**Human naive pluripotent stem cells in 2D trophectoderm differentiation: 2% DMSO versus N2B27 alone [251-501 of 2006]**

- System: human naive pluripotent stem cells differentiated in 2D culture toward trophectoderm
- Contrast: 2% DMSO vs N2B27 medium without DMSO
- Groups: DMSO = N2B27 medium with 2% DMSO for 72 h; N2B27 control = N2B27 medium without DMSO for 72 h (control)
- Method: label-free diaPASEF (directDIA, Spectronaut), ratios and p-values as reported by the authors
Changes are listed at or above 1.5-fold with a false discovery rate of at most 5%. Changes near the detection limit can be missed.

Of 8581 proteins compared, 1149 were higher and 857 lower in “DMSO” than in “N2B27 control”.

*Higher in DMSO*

| gene | protein name | fold |
| --- | --- | --- |
| COA5 | Cytochrome c oxidase assembly factor 5 | 2.6-fold |
| BCKDHA | 2-oxoisovalerate dehydrogenase subunit alpha, mitochondrial | 2.6-fold |
| PCSK6 | Proprotein convertase subtilisin/kexin type 6 | 2.6-fold |
| ZNF385A | Zinc finger protein 385A | 2.6-fold |
| CDKN1A | Cyclin-dependent kinase inhibitor 1 | 2.6-fold |
| GSTK1 | Glutathione S-transferase kappa 1 | 2.6-fold |
| PPL | Periplakin | 2.6-fold |
| SERPING1 | Plasma protease C1 inhibitor | 2.6-fold |
| LGALS3BP | Galectin-3-binding protein | 2.6-fold |
| SIL1 | Nucleotide exchange factor SIL1 | 2.6-fold |
| MBOAT2 | Membrane-bound glycerophospholipid O-acyltransferase 2 | 2.6-fold |
| HMGCL | Hydroxymethylglutaryl-CoA lyase, mitochondrial | 2.6-fold |
| PCDHGA9 | Protocadherin gamma-A9 | 2.6-fold |
| PTGR3 | Prostaglandin reductase 3 | 2.6-fold |
| PPME1 | Protein phosphatase methylesterase 1 | 2.6-fold |
| EFNB1 | Ephrin-B1 | 2.6-fold |
| TCAF1 | TRPM8 channel-associated factor 1 | 2.6-fold |
| STAT1 | Signal transducer and activator of transcription 1-alpha/beta | 2.6-fold |
| CAMKK2 | Calcium/calmodulin-dependent protein kinase kinase 2 | 2.6-fold |
| SLFN5 | Schlafen family member 5 | 2.6-fold |
| RNASEL | 2-5A-dependent ribonuclease | 2.6-fold |
| GPRIN1 | G protein-regulated inducer of neurite outgrowth 1 | 2.6-fold |
| SFXN1 | Sideroflexin-1 | 2.6-fold |
| FRRS1 | Ferric-chelate reductase 1 | 2.5-fold |
| ACP2 | Lysosomal acid phosphatase | 2.5-fold |
| RTN2 | Reticulon-2 | 2.5-fold |
| SCD | Stearoyl-CoA desaturase | 2.5-fold |
| TKFC | Triokinase/FMN cyclase | 2.5-fold |
| L1RE1 | LINE-1 retrotransposable element ORF1 protein | 2.5-fold |
| C11orf52 | Uncharacterized protein C11orf52 | 2.5-fold |
| SLC25A24 | Mitochondrial adenyl nucleotide antiporter SLC25A24 | 2.5-fold |
| DYSF | Dysferlin | 2.5-fold |
| MYOF | Myoferlin | 2.5-fold |
| GXYLT1 | Glucoside xylosyltransferase 1 | 2.5-fold |
| CNNM4 | Metal transporter CNNM4 | 2.5-fold |
| BTBD9 | BTB/POZ domain-containing protein 9 | 2.5-fold |
| SCARB2 | Lysosome membrane protein 2 | 2.5-fold |
| QSOX1 | Sulfhydryl oxidase 1 | 2.5-fold |
| EXOC6 | Exocyst complex component 6 | 2.5-fold |
| ATP7B | Copper-transporting ATPase 2 | 2.5-fold |
| FLVCR2 | Choline/ethanolamine transporter FLVCR2 | 2.5-fold |
| PRODH | Proline dehydrogenase 1, mitochondrial | 2.5-fold |
| FYTTD1 | UAP56-interacting factor | 2.5-fold |
| NAALAD2 | N-acetylated-alpha-linked acidic dipeptidase 2 | 2.5-fold |
| IL18 | Interleukin-18 | 2.5-fold |
| DSP | Desmoplakin | 2.5-fold |
| SUMF1 | Formylglycine-generating enzyme | 2.4-fold |
| GGH | Gamma-glutamyl hydrolase | 2.4-fold |
| LMBRD1 | Lysosomal cobalamin transport escort protein LMBD1 | 2.4-fold |
| TRIM58 | E3 ubiquitin-protein ligase TRIM58 | 2.4-fold |
| SCARA3 | Scavenger receptor class A member 3 | 2.4-fold |
| TMEM87B | Transmembrane protein 87B | 2.4-fold |
| SLC46A1 | Proton-coupled folate transporter | 2.4-fold |
| ZNF672 | Zinc finger protein 672 | 2.4-fold |
| B2M | Beta-2-microglobulin | 2.4-fold |
| PTGFRN | Prostaglandin F2 receptor negative regulator | 2.4-fold |
| CLDN7 | Claudin-7 | 2.4-fold |
| LTBP1 | Latent-transforming growth factor beta-binding protein 1 | 2.4-fold |
| PDE6D | Retinal rod rhodopsin-sensitive cGMP 3',5'-cyclic phosphodiesterase subunit delta | 2.4-fold |
| SNX14 | Sorting nexin-14 | 2.4-fold |
| GALNT12 | Polypeptide N-acetylgalactosaminyltransferase 12 | 2.4-fold |
| MED12 | Mediator of RNA polymerase II transcription subunit 12 | 2.4-fold |
| CDH1 | Cadherin-1 | 2.4-fold |
| MITD1 | MIT domain-containing protein 1 | 2.4-fold |
| NUP210 | Nuclear pore membrane glycoprotein 210 | 2.4-fold |
| SDSL | Serine dehydratase-like | 2.4-fold |
| FA2H | Fatty acid 2-hydroxylase | 2.4-fold |
| NQO1 | NAD(P)H dehydrogenase [quinone] 1 | 2.4-fold |
| MBLAC2 | Acyl-coenzyme A thioesterase MBLAC2 | 2.4-fold |
| CFL2 | Cofilin-2 | 2.4-fold |
| AGPAT3 | 1-acyl-sn-glycerol-3-phosphate acyltransferase gamma | 2.4-fold |
| FBXO3 | F-box only protein 3 | 2.4-fold |
| ECI2 | Enoyl-CoA delta isomerase 2 | 2.4-fold |
| POGLUT2 | Protein O-glucosyltransferase 2 | 2.4-fold |
| FDFT1 | Squalene synthase | 2.3-fold |
| PLA2G4A | Cytosolic phospholipase A2 | 2.3-fold |
| MAP7 | Ensconsin | 2.3-fold |
| GLIPR2 | Golgi-associated plant pathogenesis-related protein 1 | 2.3-fold |
| MESD | LRP chaperone MESD | 2.3-fold |
| EVI5L | EVI5-like protein | 2.3-fold |
| IDH2 | Isocitrate dehydrogenase [NADP], mitochondrial | 2.3-fold |
| LRP1 | Prolow-density lipoprotein receptor-related protein 1 | 2.3-fold |
| OXR1 | Oxidation resistance protein 1 | 2.3-fold |
| MAGEL2 | MAGE-like protein 2 | 2.3-fold |
| MINPP1 | Multiple inositol polyphosphate phosphatase 1 | 2.3-fold |
| CLU | Clusterin | 2.3-fold |
| TRPV4 | Transient receptor potential cation channel subfamily V member 4 | 2.3-fold |
| SMTNL2 | Smoothelin-like protein 2 | 2.3-fold |
| ADAM8 | Disintegrin and metalloproteinase domain-containing protein 8 | 2.3-fold |
| EEFSEC | Selenocysteine-specific elongation factor | 2.3-fold |
| GM2A | Ganglioside GM2 activator | 2.3-fold |
| DMXL2 | DmX-like protein 2 | 2.3-fold |
| PABPC4L | Polyadenylate-binding protein 4-like | 2.3-fold |
| RTN3 | Reticulon-3 | 2.3-fold |
| MACROH2A1 | Core histone macro-H2A.1 | 2.3-fold |
| TGFBR3 | Transforming growth factor beta receptor type 3 | 2.3-fold |
| ACYP2 | Acylphosphatase-2 | 2.3-fold |
| INF2 | Inverted formin-2 | 2.3-fold |
| CALCOCO2 | Calcium-binding and coiled-coil domain-containing protein 2 | 2.3-fold |
| ALCAM | CD166 antigen | 2.3-fold |
| ABCB6 | ATP-binding cassette sub-family B member 6 | 2.3-fold |
| USP47 | Ubiquitin carboxyl-terminal hydrolase 47 | 2.3-fold |
| ADARB1 | Double-stranded RNA-specific editase 1 | 2.3-fold |
| TMBIM6 | Bax inhibitor 1 | 2.3-fold |
| AGAP3 | Arf-GAP with GTPase, ANK repeat and PH domain-containing protein 3 | 2.3-fold |
| OCLN | Occludin | 2.3-fold |
| SRD5A3 | Polyprenal reductase | 2.3-fold |
| ZBTB7B | Zinc finger and BTB domain-containing protein 7B | 2.3-fold |
| GALNS | N-acetylgalactosamine-6-sulfatase | 2.3-fold |
| NADSYN1 | Glutamine-dependent NAD(+) synthetase | 2.3-fold |
| SEPTIN8 | Septin-8 | 2.3-fold |
| STK3 | Serine/threonine-protein kinase 3 | 2.3-fold |
| ZC2HC1A | Zinc finger C2HC domain-containing protein 1A | 2.3-fold |
| ZSWIM8 | Zinc finger SWIM domain-containing protein 8 | 2.2-fold |
| CTBS | Di-N-acetylchitobiase | 2.2-fold |
| TTC13 | Tetratricopeptide repeat protein 13 | 2.2-fold |
| ALAD | Delta-aminolevulinic acid dehydratase | 2.2-fold |
| SYNJ1 | Synaptojanin-1 | 2.2-fold |
| ECHDC3 | Enoyl-CoA hydratase domain-containing protein 3, mitochondrial | 2.2-fold |
| ANXA4 | Annexin A4 | 2.2-fold |
| ALDH5A1 | Succinate-semialdehyde dehydrogenase, mitochondrial | 2.2-fold |
| IGF2R | Cation-independent mannose-6-phosphate receptor | 2.2-fold |
| TRAPPC9 | Trafficking protein particle complex subunit 9 | 2.2-fold |
| PLEKHA7 | Pleckstrin homology domain-containing family A member 7 | 2.2-fold |
| NME7 | Nucleoside diphosphate kinase homolog 7 | 2.2-fold |
| BASP1 | Brain acid soluble protein 1 | 2.2-fold |

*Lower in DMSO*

| gene | protein name | fold |
| --- | --- | --- |
| TERF1 | Telomeric repeat-binding factor 1 | 2.5-fold |
| COL1A2 | Collagen alpha-2(I) chain | 2.5-fold |
| FHL1 | Four and a half LIM domains protein 1 | 2.5-fold |
| MT1F | Metallothionein-1F | 2.5-fold |
| EPB41L1 | Band 4.1-like protein 1 | 2.5-fold |
| LAMA1 | Laminin subunit alpha-1 | 2.5-fold |
| NHERF2 | Na(+)/H(+) exchange regulatory cofactor NHE-RF2 | 2.5-fold |
| CDC6 | Cell division control protein 6 homolog | 2.5-fold |
| SRSF8 | Serine/arginine-rich splicing factor 8 | 2.5-fold |
| UNG | Uracil-DNA glycosylase | 2.5-fold |
| JADE1 | Protein Jade-1 | 2.5-fold |
| CDK18 | Cyclin-dependent kinase 18 | 2.5-fold |
| CNN2 | Calponin-2 | 2.5-fold |
| ZNF600 | Zinc finger protein 600 | 2.5-fold |
| VIM | Vimentin | 2.4-fold |
| TCEA2 | Transcription elongation factor A protein 2 | 2.4-fold |
| SEC14L1 | SEC14-like protein 1 | 2.4-fold |
| SIRT1 | NAD-dependent protein deacetylase sirtuin-1 | 2.4-fold |
| ARHGAP4 | Rho GTPase-activating protein 4 | 2.4-fold |
| JADE2 | E3 ubiquitin-protein ligase Jade-2 | 2.4-fold |
| CDCA3 | Cell division cycle-associated protein 3 | 2.4-fold |
| GCNT2 | N-acetyllactosaminide beta-1,6-N-acetylglucosaminyl-transferase | 2.4-fold |
| ZYX | Zyxin | 2.4-fold |
| EEF1A2 | Elongation factor 1-alpha 2 | 2.4-fold |
| LAPTM4B | Lysosomal-associated transmembrane protein 4B | 2.4-fold |
| GFPT2 | Glutamine--fructose-6-phosphate aminotransferase [isomerizing] 2 | 2.4-fold |
| ZYG11A | Protein zyg-11 homolog A | 2.4-fold |
| SLC25A16 | Solute carrier family 25 member 16 | 2.4-fold |
| KLHL18 | Kelch-like protein 18 | 2.4-fold |
| EPHA1 | Ephrin type-A receptor 1 | 2.4-fold |
| KIRREL1 | Kin of IRRE-like protein 1 | 2.3-fold |
| MYO10 | Unconventional myosin-X | 2.3-fold |
| GNL3L | Guanine nucleotide-binding protein-like 3-like protein | 2.3-fold |
| NLRP7 | NACHT, LRR and PYD domains-containing protein 7 | 2.3-fold |
| PDCL3 | Phosducin-like protein 3 | 2.3-fold |
| FKBP11 | Peptidyl-prolyl cis-trans isomerase FKBP11 | 2.3-fold |
| MYCN | N-myc proto-oncogene protein | 2.3-fold |
| FAM162B | Protein FAM162B | 2.3-fold |
| ZGRF1 | 5'-3' DNA helicase ZGRF1 | 2.3-fold |
| MMACHC | Cyanocobalamin reductase / alkylcobalamin dealkylase | 2.3-fold |
| ARMC6 | Armadillo repeat-containing protein 6 | 2.3-fold |
| RBPMS | RNA-binding protein with multiple splicing | 2.3-fold |
| MKRN1 | E3 ubiquitin-protein ligase makorin-1 | 2.3-fold |
| MAPK6 | Mitogen-activated protein kinase 6 | 2.3-fold |
| PCGF2 | Polycomb group RING finger protein 2 | 2.3-fold |
| FAM107B | Protein FAM107B | 2.3-fold |
| UPP1 | Uridine phosphorylase 1 | 2.3-fold |
| DDX43 | Probable ATP-dependent RNA helicase DDX43 | 2.3-fold |
| SALL4 | Sal-like protein 4 | 2.3-fold |
| EPHA4 | Ephrin type-A receptor 4 | 2.3-fold |
| TBC1D23 | TBC1 domain family member 23 | 2.3-fold |
| TUBB4A | Tubulin beta-4A chain | 2.3-fold |
| TEDC2 | Tubulin epsilon and delta complex protein 2 | 2.3-fold |
| POLR3G | DNA-directed RNA polymerase III subunit RPC7 | 2.2-fold |
| FHL3 | Four and a half LIM domains protein 3 | 2.2-fold |
| TRIML2 | Probable E3 ubiquitin-protein ligase TRIML2 | 2.2-fold |
| NOPCHAP1 | NOP protein chaperone 1 | 2.2-fold |
| CNN1 | Calponin-1 | 2.2-fold |
| HOMER3 | Homer protein homolog 3 | 2.2-fold |
| PLK1 | Serine/threonine-protein kinase PLK1 | 2.2-fold |
| CBFA2T2 | Protein CBFA2T2 | 2.2-fold |
| S100A6 | Protein S100-A6 | 2.2-fold |
| UBL3 | Ubiquitin-like protein 3 | 2.2-fold |
| N4BP3 | NEDD4-binding protein 3 | 2.2-fold |
| CHEK1 | Serine/threonine-protein kinase Chk1 | 2.2-fold |
| CETN3 | Centrin-3 | 2.2-fold |
| BOLA2 | BolA-like protein 2 | 2.2-fold |
| HMGA2 | High mobility group protein HMGI-C | 2.2-fold |
| MRM1 | rRNA methyltransferase 1, mitochondrial | 2.2-fold |
| CHML | Rab proteins geranylgeranyltransferase component A 2 | 2.2-fold |
| ZNF296 | Zinc finger protein 296 | 2.2-fold |
| SINHCAF | SIN3-HDAC complex-associated factor | 2.2-fold |
| ZFP42 | Zinc finger protein 42 homolog | 2.2-fold |
| CDCA7L | Cell division cycle-associated 7-like protein | 2.2-fold |
| MTHFD2 | Bifunctional methylenetetrahydrofolate dehydrogenase/cyclohydrolase, mitochondrial | 2.2-fold |
| SALL3 | Sal-like protein 3 | 2.2-fold |
| SLC39A1 | Zinc transporter ZIP1 | 2.2-fold |
| WDR74 | WD repeat-containing protein 74 | 2.2-fold |
| BEND3 | BEN domain-containing protein 3 | 2.2-fold |
| PTPN12 | Tyrosine-protein phosphatase non-receptor type 12 | 2.2-fold |
| ACTA2 | Actin, aortic smooth muscle | 2.2-fold |
| GRAMD1A | Protein Aster-A | 2.2-fold |
| CEP95 | Centrosomal protein of 95 kDa | 2.2-fold |
| PHETA2 | Sesquipedalian-2 | 2.2-fold |
| RAD18 | E3 ubiquitin-protein ligase RAD18 | 2.2-fold |
| CBR3 | Carbonyl reductase [NADPH] 3 | 2.1-fold |
| ARHGAP19 | Rho GTPase-activating protein 19 | 2.1-fold |
| MAP4K1 | Mitogen-activated protein kinase kinase kinase kinase 1 | 2.1-fold |
| PIK3AP1 | Phosphoinositide 3-kinase adapter protein 1 | 2.1-fold |
| PDLIM2 | PDZ and LIM domain protein 2 | 2.1-fold |
| B3GNT7 | UDP-GlcNAc:betaGal beta-1,3-N-acetylglucosaminyltransferase 7 | 2.1-fold |
| MND1 | Meiotic nuclear division protein 1 homolog | 2.1-fold |
| PHLDA2 | Pleckstrin homology-like domain family A member 2 | 2.1-fold |
| TIPIN | TIMELESS-interacting protein | 2.1-fold |
| CRISPLD2 | Cysteine-rich secretory protein LCCL domain-containing 2 | 2.1-fold |
| DNMT3A | DNA (cytosine-5)-methyltransferase 3A | 2.1-fold |
| ARMT1 | Damage-control phosphatase ARMT1 | 2.1-fold |
| RNF138 | E3 ubiquitin-protein ligase RNF138 | 2.1-fold |
| ASS1 | Argininosuccinate synthase | 2.1-fold |
| SUSD2 | Sushi domain-containing protein 2 | 2.1-fold |
| SKA3 | Spindle and kinetochore-associated protein 3 | 2.1-fold |
| PRDX4 | Peroxiredoxin-4 | 2.1-fold |
| MCM10 | Protein MCM10 homolog | 2.1-fold |
| ANXA1 | Annexin A1 | 2.1-fold |
| PNMA8A | Paraneoplastic antigen-like protein 8A | 2.1-fold |
| GRPEL2 | GrpE protein homolog 2, mitochondrial | 2.1-fold |
| ARRB1 | Beta-arrestin-1 | 2.1-fold |
| IL32 | Interleukin-32 | 2.1-fold |
| MORF4L1 | Mortality factor 4-like protein 1 | 2.1-fold |
| MAN1C1 | Mannosyl-oligosaccharide 1,2-alpha-mannosidase IC | 2.1-fold |
| ZNF239 | Zinc finger protein 239 | 2.1-fold |
| TRIM49 | Tripartite motif-containing protein 49 | 2.1-fold |
| GABARAPL1 | Gamma-aminobutyric acid receptor-associated protein-like 1 | 2.1-fold |
| UAP1L1 | UDP-N-acetylhexosamine pyrophosphorylase-like protein 1 | 2.1-fold |
| SYT2 | Synaptotagmin-2 | 2.1-fold |
| CCDC106 | Coiled-coil domain-containing protein 106 | 2.1-fold |
| ANKRD9 | Ankyrin repeat domain-containing protein 9 | 2.1-fold |
| BRCA1 | Breast cancer type 1 susceptibility protein | 2.1-fold |
| MCAM | Cell surface glycoprotein MUC18 | 2.1-fold |
| GCNT1 | Beta-1,3-galactosyl-O-glycosyl-glycoprotein beta-1,6-N-acetylglucosaminyltransferase | 2.1-fold |
| LEFTY2 | Left-right determination factor 2 | 2.1-fold |
| KHDC1L | KHDC1-like protein | 2.1-fold |
| SV2A | Synaptic vesicle glycoprotein 2A | 2.1-fold |
| MORF4L2 | Mortality factor 4-like protein 2 | 2.1-fold |
| UBE2C | Ubiquitin-conjugating enzyme E2 C | 2.1-fold |